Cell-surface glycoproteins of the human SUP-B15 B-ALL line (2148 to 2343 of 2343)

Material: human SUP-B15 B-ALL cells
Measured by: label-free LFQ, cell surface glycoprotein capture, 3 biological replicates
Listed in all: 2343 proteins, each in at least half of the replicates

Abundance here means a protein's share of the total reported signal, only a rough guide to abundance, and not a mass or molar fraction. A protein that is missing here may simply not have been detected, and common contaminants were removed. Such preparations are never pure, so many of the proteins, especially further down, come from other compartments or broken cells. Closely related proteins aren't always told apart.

{"gene_name": "GNB4", "abundance (ppm)": 7.9, "detected_in": "2/3", "annotated_in": ""}
{"gene_name": "INTS5", "abundance (ppm)": 7.9, "detected_in": "2/3", "annotated_in": "nucleus and cytoplasm"}
{"gene_name": "NELFB", "abundance (ppm)": 7.8, "detected_in": "3/3", "annotated_in": "nucleus"}
{"gene_name": "IKBKB", "abundance (ppm)": 7.8, "detected_in": "2/3", "annotated_in": "cytoplasm and nucleus"}
{"gene_name": "CMPK1", "abundance (ppm)": 7.8, "detected_in": "3/3", "annotated_in": "nucleus and cytoplasm"}
{"gene_name": "METTL13", "abundance (ppm)": 7.8, "detected_in": "3/3", "annotated_in": "cytoplasm and nucleus"}
{"gene_name": "PLIN3", "abundance (ppm)": 7.7, "detected_in": "3/3", "annotated_in": "lipid droplet and endosome membrane"}
{"gene_name": "ACBD3", "abundance (ppm)": 7.7, "detected_in": "2/3", "annotated_in": "Golgi and mitochondrion"}
{"gene_name": "LRRC40", "abundance (ppm)": 7.7, "detected_in": "3/3", "annotated_in": ""}
{"gene_name": "FKBP8", "abundance (ppm)": 7.7, "detected_in": "2/3", "annotated_in": "mitochondrion"}
{"gene_name": "RPS6KA1", "abundance (ppm)": 7.7, "detected_in": "3/3", "annotated_in": "nucleus and cytoplasm"}
{"gene_name": "PPP1CC", "abundance (ppm)": 7.6, "detected_in": "3/3", "annotated_in": "cytoplasm and nucleus"}
{"gene_name": "RUFY1", "abundance (ppm)": 7.6, "detected_in": "3/3", "annotated_in": "early endosome membrane"}
{"gene_name": "ARG1", "abundance (ppm)": 7.6, "detected_in": "3/3", "annotated_in": "cytoplasm and cytoplasmic granule"}
{"gene_name": "CARS1", "abundance (ppm)": 7.6, "detected_in": "2/3", "annotated_in": "cytoplasm"}
{"gene_name": "SLC25A32", "abundance (ppm)": 7.6, "detected_in": "2/3", "annotated_in": "mitochondrion"}
{"gene_name": "CHST14", "abundance (ppm)": 7.5, "detected_in": "2/3", "annotated_in": "Golgi"}
{"gene_name": "IFIT5", "abundance (ppm)": 7.5, "detected_in": "3/3", "annotated_in": "cell projection and ruffle membrane"}
{"gene_name": "ERMP1", "abundance (ppm)": 7.5, "detected_in": "2/3", "annotated_in": "endoplasmic reticulum"}
{"gene_name": "MEAK7", "abundance (ppm)": 7.4, "detected_in": "2/3", "annotated_in": "membrane and cytoplasm"}
{"gene_name": "ZNF598", "abundance (ppm)": 7.4, "detected_in": "3/3", "annotated_in": "cytoplasm and cytosol"}
{"gene_name": "UQCR10", "abundance (ppm)": 7.4, "detected_in": "2/3", "annotated_in": "mitochondrion"}
{"gene_name": "L2HGDH", "abundance (ppm)": 7.4, "detected_in": "2/3", "annotated_in": "mitochondrion"}
{"gene_name": "PKP1", "abundance (ppm)": 7.3, "detected_in": "3/3", "annotated_in": "cell junction and desmosome"}
{"gene_name": "DTX1", "abundance (ppm)": 7.3, "detected_in": "2/3", "annotated_in": "cytoplasm and nucleus"}
{"gene_name": "SLC25A15", "abundance (ppm)": 7.3, "detected_in": "2/3", "annotated_in": "mitochondrion"}
{"gene_name": "CNOT2", "abundance (ppm)": 7.3, "detected_in": "3/3", "annotated_in": "cytoplasm and nucleus"}
{"gene_name": "NACA", "abundance (ppm)": 7.3, "detected_in": "2/3", "annotated_in": "cytoplasm and nucleus"}
{"gene_name": "SASH3", "abundance (ppm)": 7.3, "detected_in": "3/3", "annotated_in": ""}
{"gene_name": "ORC3", "abundance (ppm)": 7.3, "detected_in": "2/3", "annotated_in": "nucleus and chromosome"}
{"gene_name": "ARHGAP25", "abundance (ppm)": 7.3, "detected_in": "3/3", "annotated_in": ""}
{"gene_name": "MRE11", "abundance (ppm)": 7.2, "detected_in": "2/3", "annotated_in": "nucleus and chromosome"}
{"gene_name": "STIM2", "abundance (ppm)": 7.2, "detected_in": "2/3", "annotated_in": "endoplasmic reticulum"}
{"gene_name": "HCCS", "abundance (ppm)": 7.2, "detected_in": "3/3", "annotated_in": "mitochondrion and membrane"}
{"gene_name": "PREB", "abundance (ppm)": 7.1, "detected_in": "3/3", "annotated_in": "endoplasmic reticulum and nucleus"}
{"gene_name": "LIMD1", "abundance (ppm)": 7.1, "detected_in": "3/3", "annotated_in": "cytoplasm and nucleus"}
{"gene_name": "CRNKL1", "abundance (ppm)": 7.1, "detected_in": "3/3", "annotated_in": "nucleus"}
{"gene_name": "POLR2H", "abundance (ppm)": 7, "detected_in": "2/3", "annotated_in": "nucleus and nucleolus"}
{"gene_name": "HIBADH", "abundance (ppm)": 6.9, "detected_in": "2/3", "annotated_in": "mitochondrion"}
{"gene_name": "ADRM1", "abundance (ppm)": 6.9, "detected_in": "3/3", "annotated_in": "cytoplasm and nucleus"}
{"gene_name": "BOLA2", "abundance (ppm)": 6.9, "detected_in": "3/3", "annotated_in": "cytoplasm and nucleus"}
{"gene_name": "WDR18", "abundance (ppm)": 6.9, "detected_in": "2/3", "annotated_in": "nucleus and nucleolus"}
{"gene_name": "NOC4L", "abundance (ppm)": 6.9, "detected_in": "2/3", "annotated_in": "nucleus and nucleolus"}
{"gene_name": "CD274", "abundance (ppm)": 6.8, "detected_in": "3/3", "annotated_in": "cell membrane and early endosome membrane"}
{"gene_name": "APOBEC3C", "abundance (ppm)": 6.8, "detected_in": "2/3", "annotated_in": "nucleus and cytoplasm"}
{"gene_name": "PTBP3", "abundance (ppm)": 6.8, "detected_in": "2/3", "annotated_in": ""}
{"gene_name": "SLC35E1", "abundance (ppm)": 6.8, "detected_in": "2/3", "annotated_in": "membrane"}
{"gene_name": "RASSF2", "abundance (ppm)": 6.7, "detected_in": "3/3", "annotated_in": "nucleus and cytoplasm"}
{"gene_name": "NDUFB1", "abundance (ppm)": 6.7, "detected_in": "3/3", "annotated_in": "mitochondrion"}
{"gene_name": "TRRAP", "abundance (ppm)": 6.7, "detected_in": "2/3", "annotated_in": "nucleus"}
{"gene_name": "API5", "abundance (ppm)": 6.6, "detected_in": "2/3", "annotated_in": "nucleus and cytoplasm"}
{"gene_name": "USP5", "abundance (ppm)": 6.6, "detected_in": "3/3", "annotated_in": "cytoplasm and stress granule"}
{"gene_name": "ILK", "abundance (ppm)": 6.6, "detected_in": "2/3", "annotated_in": "cell junction and focal adhesion"}
{"gene_name": "CKAP2", "abundance (ppm)": 6.6, "detected_in": "3/3", "annotated_in": "cytoplasm and cytoskeleton"}
{"gene_name": "CSRP2", "abundance (ppm)": 6.6, "detected_in": "2/3", "annotated_in": "nucleus"}
{"gene_name": "ECM1", "abundance (ppm)": 6.5, "detected_in": "3/3", "annotated_in": "secreted and extracellular space"}
{"gene_name": "EPB41L5", "abundance (ppm)": 6.5, "detected_in": "3/3", "annotated_in": "cytoplasm and cell junction"}
{"gene_name": "MMGT1", "abundance (ppm)": 6.5, "detected_in": "2/3", "annotated_in": "endoplasmic reticulum and Golgi"}
{"gene_name": "ACSL5", "abundance (ppm)": 6.5, "detected_in": "2/3", "annotated_in": "mitochondrion and endoplasmic reticulum"}
{"gene_name": "C1orf159", "abundance (ppm)": 6.5, "detected_in": "2/3", "annotated_in": "membrane"}
{"gene_name": "RPF2", "abundance (ppm)": 6.5, "detected_in": "3/3", "annotated_in": "nucleus and nucleolus"}
{"gene_name": "CHST11", "abundance (ppm)": 6.4, "detected_in": "2/3", "annotated_in": "Golgi"}
{"gene_name": "BRD7", "abundance (ppm)": 6.4, "detected_in": "2/3", "annotated_in": "nucleus and chromosome"}
{"gene_name": "CANT1", "abundance (ppm)": 6.4, "detected_in": "2/3", "annotated_in": "endoplasmic reticulum and Golgi"}
{"gene_name": "ACP2", "abundance (ppm)": 6.4, "detected_in": "2/3", "annotated_in": "lysosome"}
{"gene_name": "TMEM201", "abundance (ppm)": 6.4, "detected_in": "3/3", "annotated_in": "nucleus and cytoplasm"}
{"gene_name": "NAA10", "abundance (ppm)": 6.3, "detected_in": "2/3", "annotated_in": "cytoplasm and nucleus"}
{"gene_name": "CMSS1", "abundance (ppm)": 6.3, "detected_in": "2/3", "annotated_in": ""}
{"gene_name": "ADD1", "abundance (ppm)": 6.3, "detected_in": "3/3", "annotated_in": "cytoplasm and cytoskeleton"}
{"gene_name": "ZBTB11", "abundance (ppm)": 6.2, "detected_in": "3/3", "annotated_in": "nucleus and nucleolus"}
{"gene_name": "H6PD", "abundance (ppm)": 6.2, "detected_in": "2/3", "annotated_in": "endoplasmic reticulum"}
{"gene_name": "PHF3", "abundance (ppm)": 6.2, "detected_in": "2/3", "annotated_in": ""}
{"gene_name": "APEX1", "abundance (ppm)": 6.1, "detected_in": "3/3", "annotated_in": "nucleus and nucleolus"}
{"gene_name": "WDR36", "abundance (ppm)": 6.1, "detected_in": "2/3", "annotated_in": "nucleus and nucleolus"}
{"gene_name": "ALG6", "abundance (ppm)": 6.1, "detected_in": "2/3", "annotated_in": "endoplasmic reticulum"}
{"gene_name": "ITPA", "abundance (ppm)": 6, "detected_in": "2/3", "annotated_in": "cytoplasm"}
{"gene_name": "DOCK7", "abundance (ppm)": 6, "detected_in": "3/3", "annotated_in": "cell projection and axon"}
{"gene_name": "EIF3H", "abundance (ppm)": 6, "detected_in": "2/3", "annotated_in": "cytoplasm"}
{"gene_name": "TXNL1", "abundance (ppm)": 5.9, "detected_in": "2/3", "annotated_in": "cytoplasm and nucleus"}
{"gene_name": "RSBN1", "abundance (ppm)": 5.9, "detected_in": "2/3", "annotated_in": "nucleus"}
{"gene_name": "GPR84", "abundance (ppm)": 5.9, "detected_in": "3/3", "annotated_in": "cell membrane"}
{"gene_name": "SEC22B", "abundance (ppm)": 5.9, "detected_in": "2/3", "annotated_in": "endoplasmic reticulum and Golgi"}
{"gene_name": "AEBP1", "abundance (ppm)": 5.8, "detected_in": "2/3", "annotated_in": "secreted and cytoplasm"}
{"gene_name": "IPO8", "abundance (ppm)": 5.8, "detected_in": "3/3", "annotated_in": "cytoplasm and nucleus"}
{"gene_name": "CUX1", "abundance (ppm)": 5.8, "detected_in": "2/3", "annotated_in": "Golgi"}
{"gene_name": "GTF3C4", "abundance (ppm)": 5.8, "detected_in": "2/3", "annotated_in": "nucleus"}
{"gene_name": "FSCN1", "abundance (ppm)": 5.8, "detected_in": "3/3", "annotated_in": "cytoplasm and cytosol"}
{"gene_name": "DCP1A", "abundance (ppm)": 5.7, "detected_in": "2/3", "annotated_in": "cytoplasm and p-body"}
{"gene_name": "SRP54", "abundance (ppm)": 5.7, "detected_in": "2/3", "annotated_in": "nucleus and cytoplasm"}
{"gene_name": "MRPL12", "abundance (ppm)": 5.7, "detected_in": "2/3", "annotated_in": "mitochondrion"}
{"gene_name": "TTF1", "abundance (ppm)": 5.7, "detected_in": "2/3", "annotated_in": "nucleus and nucleolus"}
{"gene_name": "DAD1", "abundance (ppm)": 5.7, "detected_in": "2/3", "annotated_in": "endoplasmic reticulum"}
{"gene_name": "NCEH1", "abundance (ppm)": 5.7, "detected_in": "2/3", "annotated_in": "cell membrane and microsome"}
{"gene_name": "RBMX2", "abundance (ppm)": 5.7, "detected_in": "3/3", "annotated_in": "nucleus"}
{"gene_name": "ZNF316", "abundance (ppm)": 5.6, "detected_in": "3/3", "annotated_in": "nucleus"}
{"gene_name": "LRFN2", "abundance (ppm)": 5.6, "detected_in": "2/3", "annotated_in": "membrane and synapse"}
{"gene_name": "PTK2", "abundance (ppm)": 5.5, "detected_in": "3/3", "annotated_in": "cell junction and focal adhesion"}
{"gene_name": "CPOX", "abundance (ppm)": 5.5, "detected_in": "3/3", "annotated_in": "mitochondrion"}
{"gene_name": "CEP170", "abundance (ppm)": 5.4, "detected_in": "3/3", "annotated_in": "cytoplasm and cytoskeleton"}
{"gene_name": "G6PD", "abundance (ppm)": 5.4, "detected_in": "3/3", "annotated_in": "cytoplasm and cytosol"}
{"gene_name": "DTYMK", "abundance (ppm)": 5.3, "detected_in": "3/3", "annotated_in": ""}
{"gene_name": "ZNF217", "abundance (ppm)": 5.3, "detected_in": "3/3", "annotated_in": "nucleus"}
{"gene_name": "ELMO1", "abundance (ppm)": 5.3, "detected_in": "2/3", "annotated_in": "cytoplasm and cell membrane"}
{"gene_name": "LRRC41", "abundance (ppm)": 5.3, "detected_in": "2/3", "annotated_in": ""}
{"gene_name": "BRK1", "abundance (ppm)": 5.3, "detected_in": "2/3", "annotated_in": "cytoplasm and cytoskeleton"}
{"gene_name": "GAB2", "abundance (ppm)": 5.3, "detected_in": "2/3", "annotated_in": "cytoplasm and cell membrane"}
{"gene_name": "ADGRG1", "abundance (ppm)": 5.2, "detected_in": "3/3", "annotated_in": "cell membrane and secreted"}
{"gene_name": "FDPS", "abundance (ppm)": 5.2, "detected_in": "2/3", "annotated_in": "cytoplasm"}
{"gene_name": "GMIP", "abundance (ppm)": 5.2, "detected_in": "3/3", "annotated_in": ""}
{"gene_name": "SNX6", "abundance (ppm)": 5.2, "detected_in": "2/3", "annotated_in": "early endosome and early endosome membrane"}
{"gene_name": "ATXN2", "abundance (ppm)": 5.2, "detected_in": "3/3", "annotated_in": "cytoplasm"}
{"gene_name": "VAT1", "abundance (ppm)": 5.1, "detected_in": "2/3", "annotated_in": "cytoplasm and mitochondrion"}
{"gene_name": "UBE2O", "abundance (ppm)": 5.1, "detected_in": "2/3", "annotated_in": "cytoplasm and nucleus"}
{"gene_name": "KIF4A/KIF4B", "abundance (ppm)": 5.1, "detected_in": "2/3", "annotated_in": "nucleus and cytoplasm"}
{"gene_name": "DIDO1", "abundance (ppm)": 5, "detected_in": "2/3", "annotated_in": "cytoplasm and nucleus"}
{"gene_name": "PSMG1", "abundance (ppm)": 5, "detected_in": "2/3", "annotated_in": "cytoplasm and endoplasmic reticulum"}
{"gene_name": "CLN3", "abundance (ppm)": 5, "detected_in": "2/3", "annotated_in": "lysosome and late endosome"}
{"gene_name": "EIF4E", "abundance (ppm)": 5, "detected_in": "2/3", "annotated_in": "cytoplasm and p-body"}
{"gene_name": "RRP9", "abundance (ppm)": 5, "detected_in": "3/3", "annotated_in": "nucleus and nucleolus"}
{"gene_name": "DDR1", "abundance (ppm)": 4.9, "detected_in": "2/3", "annotated_in": "cell membrane and secreted"}
{"gene_name": "GTF3C1", "abundance (ppm)": 4.9, "detected_in": "2/3", "annotated_in": "nucleus"}
{"gene_name": "BCL11A", "abundance (ppm)": 4.9, "detected_in": "2/3", "annotated_in": "cytoplasm and nucleus"}
{"gene_name": "CHSY1", "abundance (ppm)": 4.9, "detected_in": "3/3", "annotated_in": "Golgi and secreted"}
{"gene_name": "UQCRQ", "abundance (ppm)": 4.9, "detected_in": "2/3", "annotated_in": "mitochondrion"}
{"gene_name": "ZDHHC18", "abundance (ppm)": 4.9, "detected_in": "2/3", "annotated_in": "Golgi"}
{"gene_name": "DCTN2", "abundance (ppm)": 4.9, "detected_in": "2/3", "annotated_in": "cytoplasm and cytoskeleton"}
{"gene_name": "HARS2", "abundance (ppm)": 4.9, "detected_in": "2/3", "annotated_in": "mitochondrion"}
{"gene_name": "POLR1G", "abundance (ppm)": 4.8, "detected_in": "2/3", "annotated_in": "nucleus and nucleolus"}
{"gene_name": "CUL2", "abundance (ppm)": 4.8, "detected_in": "3/3", "annotated_in": "nucleus"}
{"gene_name": "LEMD2", "abundance (ppm)": 4.8, "detected_in": "2/3", "annotated_in": "nucleus and cytoplasm"}
{"gene_name": "GUSB", "abundance (ppm)": 4.8, "detected_in": "2/3", "annotated_in": "lysosome"}
{"gene_name": "SKIC8", "abundance (ppm)": 4.7, "detected_in": "2/3", "annotated_in": "nucleus and cytoplasm"}
{"gene_name": "MRPL28", "abundance (ppm)": 4.7, "detected_in": "2/3", "annotated_in": "mitochondrion"}
{"gene_name": "FDXR", "abundance (ppm)": 4.6, "detected_in": "2/3", "annotated_in": "mitochondrion"}
{"gene_name": "PEX14", "abundance (ppm)": 4.6, "detected_in": "2/3", "annotated_in": "peroxisome"}
{"gene_name": "ATP5MF", "abundance (ppm)": 4.6, "detected_in": "3/3", "annotated_in": "mitochondrion"}
{"gene_name": "WDR74", "abundance (ppm)": 4.6, "detected_in": "2/3", "annotated_in": "nucleus and nucleolus"}
{"gene_name": "RAVER1", "abundance (ppm)": 4.6, "detected_in": "2/3", "annotated_in": "nucleus and cytoplasm"}
{"gene_name": "GTPBP6", "abundance (ppm)": 4.5, "detected_in": "2/3", "annotated_in": ""}
{"gene_name": "YEATS4", "abundance (ppm)": 4.4, "detected_in": "2/3", "annotated_in": "nucleus"}
{"gene_name": "CNOT10", "abundance (ppm)": 4.4, "detected_in": "3/3", "annotated_in": "cytoplasm and nucleus"}
{"gene_name": "RAP2B", "abundance (ppm)": 4.3, "detected_in": "2/3", "annotated_in": "recycling endosome membrane"}
{"gene_name": "ZNF740", "abundance (ppm)": 4.3, "detected_in": "2/3", "annotated_in": "nucleus"}
{"gene_name": "NUP88", "abundance (ppm)": 4.2, "detected_in": "2/3", "annotated_in": "nucleus and nuclear pore complex"}
{"gene_name": "GGCT", "abundance (ppm)": 4.1, "detected_in": "2/3", "annotated_in": ""}
{"gene_name": "PDIA5", "abundance (ppm)": 4, "detected_in": "2/3", "annotated_in": "endoplasmic reticulum"}
{"gene_name": "ARRB2", "abundance (ppm)": 4, "detected_in": "2/3", "annotated_in": "cytoplasm and nucleus"}
{"gene_name": "MYO10", "abundance (ppm)": 4, "detected_in": "2/3", "annotated_in": "cytoplasm and cytosol"}
{"gene_name": "C8orf33", "abundance (ppm)": 4, "detected_in": "2/3", "annotated_in": ""}
{"gene_name": "ATP8B2", "abundance (ppm)": 3.8, "detected_in": "2/3", "annotated_in": "cell membrane and endoplasmic reticulum"}
{"gene_name": "BID", "abundance (ppm)": 3.8, "detected_in": "2/3", "annotated_in": "cytoplasm and mitochondrion"}
{"gene_name": "EPS15", "abundance (ppm)": 3.8, "detected_in": "3/3", "annotated_in": "cytoplasm and cell membrane"}
{"gene_name": "TPD52", "abundance (ppm)": 3.8, "detected_in": "2/3", "annotated_in": ""}
{"gene_name": "ASH2L", "abundance (ppm)": 3.7, "detected_in": "2/3", "annotated_in": "nucleus"}
{"gene_name": "FCF1", "abundance (ppm)": 3.7, "detected_in": "2/3", "annotated_in": "nucleus and nucleolus"}
{"gene_name": "OCIAD1", "abundance (ppm)": 3.7, "detected_in": "2/3", "annotated_in": "endosome"}
{"gene_name": "PIGN", "abundance (ppm)": 3.6, "detected_in": "2/3", "annotated_in": "endoplasmic reticulum"}
{"gene_name": "BYSL", "abundance (ppm)": 3.6, "detected_in": "2/3", "annotated_in": "cytoplasm and nucleus"}
{"gene_name": "TENT2", "abundance (ppm)": 3.6, "detected_in": "2/3", "annotated_in": "cytoplasm and nucleus"}
{"gene_name": "SRSF9", "abundance (ppm)": 3.6, "detected_in": "2/3", "annotated_in": "nucleus"}
{"gene_name": "CDC27", "abundance (ppm)": 3.6, "detected_in": "2/3", "annotated_in": "nucleus and cytoplasm"}
{"gene_name": "ARHGAP4", "abundance (ppm)": 3.6, "detected_in": "2/3", "annotated_in": "cytoplasm"}
{"gene_name": "BMI1", "abundance (ppm)": 3.6, "detected_in": "2/3", "annotated_in": "nucleus and cytoplasm"}
{"gene_name": "PLEKHO1", "abundance (ppm)": 3.5, "detected_in": "2/3", "annotated_in": "cell membrane and nucleus"}
{"gene_name": "COG4", "abundance (ppm)": 3.5, "detected_in": "2/3", "annotated_in": "cytoplasm and cytosol"}
{"gene_name": "PARS2", "abundance (ppm)": 3.4, "detected_in": "3/3", "annotated_in": "mitochondrion"}
{"gene_name": "DHRS7", "abundance (ppm)": 3.4, "detected_in": "2/3", "annotated_in": "endoplasmic reticulum"}
{"gene_name": "TMEM51", "abundance (ppm)": 3.4, "detected_in": "2/3", "annotated_in": "membrane"}
{"gene_name": "COPZ1", "abundance (ppm)": 3.4, "detected_in": "2/3", "annotated_in": "cytoplasm and Golgi"}
{"gene_name": "RNF5", "abundance (ppm)": 3.4, "detected_in": "2/3", "annotated_in": "cell membrane and mitochondrion"}
{"gene_name": "PLEC", "abundance (ppm)": 3.4, "detected_in": "3/3", "annotated_in": "cytoplasm and cytoskeleton"}
{"gene_name": "PEX11B", "abundance (ppm)": 3.2, "detected_in": "2/3", "annotated_in": "peroxisome"}
{"gene_name": "OSTF1", "abundance (ppm)": 3.1, "detected_in": "2/3", "annotated_in": "cytoplasm"}
{"gene_name": "RSF1", "abundance (ppm)": 3, "detected_in": "2/3", "annotated_in": "nucleus"}
{"gene_name": "MAVS", "abundance (ppm)": 3, "detected_in": "3/3", "annotated_in": "mitochondrion and peroxisome"}
{"gene_name": "ARFGAP2", "abundance (ppm)": 3, "detected_in": "2/3", "annotated_in": "cytoplasm and Golgi"}
{"gene_name": "PPM1B/PPM1A", "abundance (ppm)": 2.8, "detected_in": "3/3", "annotated_in": "cytoplasm and cytosol"}
{"gene_name": "RTF2", "abundance (ppm)": 2.8, "detected_in": "2/3", "annotated_in": "chromosome"}
{"gene_name": "SYK", "abundance (ppm)": 2.8, "detected_in": "2/3", "annotated_in": "cell membrane and cytoplasm"}
{"gene_name": "ACOT13", "abundance (ppm)": 2.8, "detected_in": "2/3", "annotated_in": "cytoplasm and cytosol"}
{"gene_name": "PAK1IP1", "abundance (ppm)": 2.7, "detected_in": "2/3", "annotated_in": "nucleus and nucleolus"}
{"gene_name": "FER", "abundance (ppm)": 2.7, "detected_in": "3/3", "annotated_in": "cytoplasm and cytoskeleton"}
{"gene_name": "CLTB", "abundance (ppm)": 2.7, "detected_in": "2/3", "annotated_in": "cytoplasmic vesicle membrane and membrane"}
{"gene_name": "GFM2", "abundance (ppm)": 2.6, "detected_in": "2/3", "annotated_in": "mitochondrion"}
{"gene_name": "ATP6V1C1", "abundance (ppm)": 2.4, "detected_in": "2/3", "annotated_in": "cytoplasmic vesicle and secretory vesicle"}
{"gene_name": "POP4", "abundance (ppm)": 2.3, "detected_in": "2/3", "annotated_in": "nucleus and nucleolus"}
{"gene_name": "TXNIP", "abundance (ppm)": 2.2, "detected_in": "2/3", "annotated_in": "cytoplasm and nucleus"}
{"gene_name": "ZNF93", "abundance (ppm)": 2.1, "detected_in": "2/3", "annotated_in": "nucleus"}
{"gene_name": "PTCH1", "abundance (ppm)": 2.1, "detected_in": "2/3", "annotated_in": "cell membrane"}
{"gene_name": "SYVN1", "abundance (ppm)": 2, "detected_in": "2/3", "annotated_in": "endoplasmic reticulum"}
{"gene_name": "ANAPC5", "abundance (ppm)": 1.9, "detected_in": "2/3", "annotated_in": "nucleus and cytoplasm"}
{"gene_name": "NBN", "abundance (ppm)": 1.9, "detected_in": "2/3", "annotated_in": "nucleus and chromosome"}
{"gene_name": "PPIP5K2", "abundance (ppm)": 1.7, "detected_in": "2/3", "annotated_in": "cytoplasm and cytosol"}
{"gene_name": "INTS6", "abundance (ppm)": 1.5, "detected_in": "2/3", "annotated_in": "nucleus and chromosome"}
{"gene_name": "SH2D3C", "abundance (ppm)": 1.3, "detected_in": "2/3", "annotated_in": "cytoplasm and cell membrane"}
{"gene_name": "GBP4", "abundance (ppm)": 1.3, "detected_in": "2/3", "annotated_in": "Golgi and cytoplasm"}